Title: Proteome of normal mouse bone marrow pro-B and pre-B cell precursors (1 to 189 of 4170)

Pro-B and pre-B cells, the earliest committed stages of B-cell development, were sorted from the bone marrow of control mice as CD45-intermediate, B220-intermediate, IgM-negative cells. Their proteins were measured by label-free mass spectrometry. At these stages the cells depend on interleukin-7 receptor signalling for survival and expansion while they rearrange their immunoglobulin genes. These cells served as the normal counterpart for leukemias that arise from the same developmental window.

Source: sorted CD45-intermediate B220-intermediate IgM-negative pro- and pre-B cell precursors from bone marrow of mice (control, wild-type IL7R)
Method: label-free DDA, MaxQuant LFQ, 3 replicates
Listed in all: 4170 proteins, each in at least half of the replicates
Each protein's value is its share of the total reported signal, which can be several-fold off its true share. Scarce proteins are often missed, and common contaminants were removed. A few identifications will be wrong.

rank,gene,protein_id,description,share (%),detected_in
1,H4c1,P62806,Histone H4,4.2,3/3
2,H3c2,P84228,Histone H3.2,4.1,3/3
3,Hist1h2bp/H2bc12/H2bc4/…,Q8CGP2,Histone H2B type 1-P,3.6,3/3
4,Actb,P60710,"Actin, cytoplasmic 1",2.6,3/3
5,H1-4,P43274,Histone H1.4,1.9,3/3
6,H1-3,P43277,Histone H1.3,1.5,3/3
7,H1-1,P43275,Histone H1.1,1.5,3/3
8,H1-5,P43276,Histone H1.5,1.1,3/3
9,Eef1a1,P10126,Elongation factor 1-alpha 1,0.97,3/3
10,Ppia,P17742,Peptidyl-prolyl cis-trans isomerase A,0.86,3/3
11,Hspa8,P63017,Heat shock cognate 71 kDa protein,0.79,3/3
12,Hsp90ab1,P11499,Heat shock protein HSP 90-beta,0.75,3/3
13,Cfl1,P18760,Cofilin-1,0.73,3/3
14,Lmnb1,P14733,Lamin-B1,0.68,3/3
15,Tuba1b,P05213,Tubulin alpha-1B chain,0.57,3/3
16,Hmgb2,P30681,High mobility group protein B2,0.56,3/3
17,H1-2,P15864,Histone H1.2,0.56,3/3
18,Hnrnpa2b1,O88569,Heterogeneous nuclear ribonucleoproteins A2/B1,0.5,3/3
19,Eef2,P58252,Elongation factor 2,0.49,3/3
20,Tubb4b/Tubb4a,P68372,Tubulin beta-4B chain,0.48,3/3
21,Myh9,Q8VDD5,Myosin-9,0.47,3/3
22,Cse1l,Q9ERK4,Exportin-2,0.47,3/3
23,Rps27a,P62983,Ubiquitin-ribosomal protein eS31 fusion protein,0.44,3/3
24,Hnrnpk,P61979,Heterogeneous nuclear ribonucleoprotein K,0.44,3/3
25,Atp5f1a,Q03265,"ATP synthase F(1) complex subunit alpha, mitochondrial",0.42,3/3
26,Hmgb1,P63158,High mobility group protein B1,0.4,3/3
27,Hnrnpa3,Q8BG05,Heterogeneous nuclear ribonucleoprotein A3,0.4,3/3
28,Atp5f1b,P56480,"ATP synthase F(1) complex catalytic subunit beta, mitochondrial",0.4,3/3
29,Mki67,E9PVX6,Proliferation marker protein Ki-67,0.39,3/3
30,Msn,P26041,Moesin,0.37,3/3
31,Ptma,P26350,Prothymosin alpha,0.37,3/3
32,Hnrnpu,Q8VEK3,Heterogeneous nuclear ribonucleoprotein U,0.36,3/3
33,Coro1a,O89053,Coronin-1A,0.35,3/3
34,Tkt,P40142,Transketolase,0.34,3/3
35,Eno1,P17182,Alpha-enolase,0.32,3/3
36,Ddx5,Q61656,Probable ATP-dependent RNA helicase DDX5,0.3,3/3
37,Ncl,P09405,Nucleolin,0.3,3/3
38,H2az2/H2az1,Q3THW5,Histone H2A.V,0.29,3/3
39,Slc25a5,P51881,ADP/ATP translocase 2,0.29,3/3
40,Iqgap1,Q9JKF1,Ras GTPase-activating-like protein IQGAP1,0.28,3/3
41,Tpm3,P21107,Tropomyosin alpha-3 chain,0.27,3/3
42,Vcp,Q01853,Transitional endoplasmic reticulum ATPase,0.27,3/3
43,Sfpq,Q8VIJ6,"Splicing factor, proline- and glutamine-rich",0.26,3/3
44,Cltc,Q68FD5,Clathrin heavy chain 1,0.26,3/3
45,Ywhae,P62259,14-3-3 protein epsilon,0.26,3/3
46,Prdx1,P35700,Peroxiredoxin-1,0.26,3/3
47,Pkm,P52480,Pyruvate kinase PKM,0.25,3/3
48,Mcm3,P25206,DNA replication licensing factor MCM3,0.25,3/3
49,Tln1,P26039,Talin-1,0.24,3/3
50,Pfn1,P62962,Profilin-1,0.24,3/3
51,Gapdh,P16858,Glyceraldehyde-3-phosphate dehydrogenase,0.24,3/3
52,Mdh2,P08249,"Malate dehydrogenase, mitochondrial",0.24,3/3
53,Vim,P20152,Vimentin,0.24,3/3
54,Akap12,Q9WTQ5,A-kinase anchor protein 12,0.23,3/3
55,Rcc2,Q8BK67,Protein RCC2,0.22,3/3
56,Hsp90b1,P08113,Endoplasmin,0.21,3/3
57,Hnrnpm,Q9D0E1,Heterogeneous nuclear ribonucleoprotein M,0.21,3/3
58,Hnrnpa1,P49312,Heterogeneous nuclear ribonucleoprotein A1,0.21,3/3
59,Hspa5,P20029,Endoplasmic reticulum chaperone BiP,0.21,3/3
60,Hspd1,P63038,"60 kDa heat shock protein, mitochondrial",0.21,3/3
61,Hnrnpf,Q9Z2X1,Heterogeneous nuclear ribonucleoprotein F,0.21,3/3
62,Rps3,P62908,Small ribosomal subunit protein uS3,0.2,3/3
63,Rpl4,Q9D8E6,Large ribosomal subunit protein uL4,0.2,3/3
64,Hsp90aa1,P07901,Heat shock protein HSP 90-alpha,0.2,3/3
65,Ran,P62827,GTP-binding nuclear protein Ran,0.2,3/3
66,Lcp1,Q61233,Plastin-2,0.2,3/3
67,Hnrnpd,Q60668,Heterogeneous nuclear ribonucleoprotein D0,0.2,3/3
68,Nme1,P15532,Nucleoside diphosphate kinase A,0.19,3/3
69,Sptan1,P16546,"Spectrin alpha chain, non-erythrocytic 1",0.19,3/3
70,Cap1,P40124,Adenylyl cyclase-associated protein 1,0.19,3/3
71,Pdia3,P27773,Protein disulfide-isomerase A3,0.19,3/3
72,Ldha,P06151,L-lactate dehydrogenase A chain,0.19,3/3
73,Tubb5,P99024,Tubulin beta-5 chain,0.18,3/3
74,Eif4a1,P60843,Eukaryotic initiation factor 4A-I,0.18,3/3
75,Macroh2a1,Q9QZQ8,Core histone macro-H2A.1,0.18,3/3
76,Gdi2,Q61598,Rab GDP dissociation inhibitor beta,0.18,3/3
77,Sptbn1,Q62261,"Spectrin beta chain, non-erythrocytic 1",0.17,3/3
78,Uba1,Q02053,Ubiquitin-like modifier-activating enzyme 1,0.17,3/3
79,Hspa4,Q61316,Heat shock 70 kDa protein 4,0.17,3/3
80,Mcm6,P97311,DNA replication licensing factor MCM6,0.17,3/3
81,Dnmt1,P13864,DNA (cytosine-5)-methyltransferase 1,0.16,3/3
82,Arhgdib,Q61599,Rho GDP-dissociation inhibitor 2,0.16,3/3
83,Arhgdia,Q99PT1,Rho GDP-dissociation inhibitor 1,0.16,3/3
84,Aldh2,P47738,"Aldehyde dehydrogenase, mitochondrial",0.15,3/3
85,Dhx9,O70133,ATP-dependent RNA helicase A,0.15,3/3
86,Lbr,Q3U9G9,Delta(14)-sterol reductase LBR,0.15,3/3
87,Pcna,P17918,Proliferating cell nuclear antigen,0.15,3/3
88,Mcm2,P97310,DNA replication licensing factor MCM2,0.15,3/3
89,Stmn1,P54227,Stathmin,0.15,3/3
90,Mcm7,Q61881,DNA replication licensing factor MCM7,0.15,3/3
91,Rpl6,P47911,Large ribosomal subunit protein eL6,0.15,3/3
92,Vars1,Q9Z1Q9,Valine--tRNA ligase,0.15,3/3
93,Rps3a,P97351,Small ribosomal subunit protein eS1,0.15,3/3
94,Rack1,P68040,Small ribosomal subunit protein RACK1,0.15,3/3
95,Rplp2,P99027,Large ribosomal subunit protein P2,0.15,3/3
96,Top2b,Q64511,DNA topoisomerase 2-beta,0.15,3/3
97,Cbx3,P23198,Chromobox protein homolog 3,0.14,3/3
98,Cct2,P80314,T-complex protein 1 subunit beta,0.14,3/3
99,Syk,P48025,Tyrosine-protein kinase SYK,0.14,3/3
100,Parp1,P11103,Poly [ADP-ribose] polymerase 1,0.14,3/3
101,Pabpc1,P29341,Polyadenylate-binding protein 1,0.14,3/3
102,Actbl2,Q8BFZ3,Beta-actin-like protein 2,0.14,2/3
103,Mcm4,P49717,DNA replication licensing factor MCM4,0.14,3/3
104,Hnrnpl,Q8R081,Heterogeneous nuclear ribonucleoprotein L,0.14,3/3
105,Cct3,P80318,T-complex protein 1 subunit gamma,0.14,3/3
106,Stip1,Q60864,Stress-induced-phosphoprotein 1,0.14,3/3
107,Mcm5,P49718,DNA replication licensing factor MCM5,0.14,3/3
108,Rps4x,P62702,Small ribosomal subunit protein eS4,0.14,3/3
109,Rac2,Q05144,Ras-related C3 botulinum toxin substrate 2,0.14,3/3
110,Hnrnph1,O35737,Heterogeneous nuclear ribonucleoprotein H,0.14,3/3
111,Rps13,P62301,Small ribosomal subunit protein uS15,0.14,3/3
112,Cct8,P42932,T-complex protein 1 subunit theta,0.14,3/3
113,Actn4,P57780,Alpha-actinin-4,0.14,3/3
114,Rpl7a,P12970,Large ribosomal subunit protein eL8,0.13,3/3
115,Akr1b1,P45376,Aldo-keto reductase family 1 member B1,0.13,3/3
116,Trim28,Q62318,Transcription intermediary factor 1-beta,0.13,3/3
117,Tcp1,P11983,T-complex protein 1 subunit alpha,0.13,3/3
118,Cct4,P80315,T-complex protein 1 subunit delta,0.13,3/3
119,Hnrnpa0,Q9CX86,Heterogeneous nuclear ribonucleoprotein A0,0.13,3/3
120,Pa2g4,P50580,Proliferation-associated protein 2G4,0.13,3/3
121,Khsrp,Q3U0V1,Far upstream element-binding protein 2,0.13,3/3
122,Ddx39b,Q9Z1N5,Spliceosome RNA helicase Ddx39b,0.12,3/3
123,Pgk1,P09411,Phosphoglycerate kinase 1,0.12,3/3
124,Ywhaz,P63101,14-3-3 protein zeta/delta,0.12,3/3
125,Tmpo,Q61033,"Lamina-associated polypeptide 2, isoforms alpha/zeta",0.12,3/3
126,Phgdh,Q61753,D-3-phosphoglycerate dehydrogenase,0.12,3/3
127,Npm1,Q61937,Nucleophosmin,0.12,3/3
128,Syncrip,Q7TMK9,Heterogeneous nuclear ribonucleoprotein Q,0.12,3/3
129,Aco2,Q99KI0,"Aconitate hydratase, mitochondrial",0.12,3/3
130,Dpysl2,O08553,Dihydropyrimidinase-related protein 2,0.12,3/3
131,Prep,Q9QUR6,Prolyl endopeptidase,0.12,3/3
132,Snrnp200,Q6P4T2,U5 small nuclear ribonucleoprotein 200 kDa helicase,0.12,3/3
133,Rps16,P14131,Small ribosomal subunit protein uS9,0.12,3/3
134,Cct7,P80313,T-complex protein 1 subunit eta,0.12,3/3
135,Top2a,Q01320,DNA topoisomerase 2-alpha,0.12,3/3
136,Hmgn2,P09602,Non-histone chromosomal protein HMG-17,0.12,3/3
137,Gpd1l,Q3ULJ0,Glycerol-3-phosphate dehydrogenase 1-like protein,0.12,3/3
138,Hnrnpab,Q99020,Heterogeneous nuclear ribonucleoprotein A/B,0.12,3/3
139,Pcbp2,Q61990,Poly(rC)-binding protein 2,0.12,3/3
140,Ahcy,P50247,Adenosylhomocysteinase,0.12,3/3
141,Cnp,P16330,"2',3'-cyclic-nucleotide 3'-phosphodiesterase",0.12,3/3
142,Calr,P14211,Calreticulin,0.11,3/3
143,Prpf8,Q99PV0,Pre-mRNA-processing-splicing factor 8,0.11,3/3
144,Rpl3,P27659,Large ribosomal subunit protein uL3,0.11,3/3
145,Taldo1,Q93092,Transaldolase,0.11,3/3
146,Smarca5,Q91ZW3,SWI/SNF-related matrix-associated actin-dependent regulator of chromatin subfamily A member 5,0.11,3/3
147,Numa1,E9Q7G0,Nuclear mitotic apparatus protein 1,0.11,3/3
148,Sf3b1,Q99NB9,Splicing factor 3B subunit 1,0.11,3/3
149,Rps19,Q9CZX8,Small ribosomal subunit protein eS19,0.11,3/3
150,Rpl7,P14148,Large ribosomal subunit protein uL30,0.11,3/3
151,Rpl13,P47963,Large ribosomal subunit protein eL13,0.11,3/3
152,Cct6a,P80317,T-complex protein 1 subunit zeta,0.11,3/3
153,Ddx21,Q9JIK5,Nucleolar RNA helicase 2,0.11,3/3
154,Rps2,P25444,Small ribosomal subunit protein uS5,0.11,3/3
155,Cct5,P80316,T-complex protein 1 subunit epsilon,0.11,3/3
156,Pyhin1/Ifi214,Q8BV49,Pyrin and HIN domain-containing protein 1,0.11,3/3
157,Fus,P56959,RNA-binding protein FUS,0.11,3/3
158,Dek,Q7TNV0,Protein DEK,0.11,3/3
159,Eef1g,Q9D8N0,Elongation factor 1-gamma,0.11,3/3
160,Rps9,Q6ZWN5,Small ribosomal subunit protein uS4,0.11,3/3
161,Rpl10a,P53026,Large ribosomal subunit protein uL1,0.1,3/3
162,Rps6,P62754,Small ribosomal subunit protein eS6,0.1,3/3
163,Rpsa,P14206,Small ribosomal subunit protein uS2,0.1,3/3
164,Atic,Q9CWJ9,Bifunctional purine biosynthesis protein ATIC,0.1,3/3
165,Sod1,P08228,Superoxide dismutase [Cu-Zn],0.1,3/3
166,Dync1h1,Q9JHU4,Cytoplasmic dynein 1 heavy chain 1,0.1,3/3
167,Pcbp1,P60335,Poly(rC)-binding protein 1,0.1,3/3
168,Actr3,Q99JY9,Actin-related protein 3,0.1,3/3
169,Rpl27,P61358,Large ribosomal subunit protein eL27,0.099,3/3
170,Nono,Q99K48,Non-POU domain-containing octamer-binding protein,0.098,3/3
171,Pgls,Q9CQ60,6-phosphogluconolactonase,0.098,3/3
172,Supt16h,Q920B9,FACT complex subunit SPT16,0.098,3/3
173,Ddx3x/D1Pas1,Q62167,ATP-dependent RNA helicase DDX3X,0.098,3/3
174,Sf3b3,Q921M3,Splicing factor 3B subunit 3,0.098,3/3
175,Wdr1,O88342,WD repeat-containing protein 1,0.098,3/3
176,Chd4,Q6PDQ2,Chromodomain-helicase-DNA-binding protein 4,0.096,3/3
177,Hspa9,P38647,"Stress-70 protein, mitochondrial",0.095,3/3
178,Smc1a,Q9CU62,Structural maintenance of chromosomes protein 1A,0.095,3/3
179,Hspe1,Q64433,"10 kDa heat shock protein, mitochondrial",0.095,3/3
180,Rplp0,P14869,Large ribosomal subunit protein uL10,0.095,3/3
181,Eif5a,P63242,Eukaryotic translation initiation factor 5A-1,0.094,3/3
182,Rps18,P62270,Small ribosomal subunit protein uS13,0.094,3/3
183,Capzb,P47757,F-actin-capping protein subunit beta,0.093,3/3
184,Ppp1ca,P62137,Serine/threonine-protein phosphatase PP1-alpha catalytic subunit,0.092,3/3
185,Mybbp1a,Q7TPV4,Myb-binding protein 1A,0.092,3/3
186,Smc2,Q8CG48,Structural maintenance of chromosomes protein 2,0.092,3/3
187,Srsf1,Q6PDM2,Serine/arginine-rich splicing factor 1,0.092,3/3
188,Kpnb1,P70168,Importin subunit beta-1,0.091,3/3
189,Got2,P05202,"Aspartate aminotransferase, mitochondrial",0.091,3/3

Core and linker histones lead the list, followed by actin, translation elongation factors and chaperones, as expected for small lymphoid cells with a high nucleus-to-cytoplasm ratio. The proliferation marker Ki-67 and replication licensing factor MCM3 rank high, which fits the cycling pre-B compartment. Leukocyte-specific coronin-1A is also among the most abundant proteins.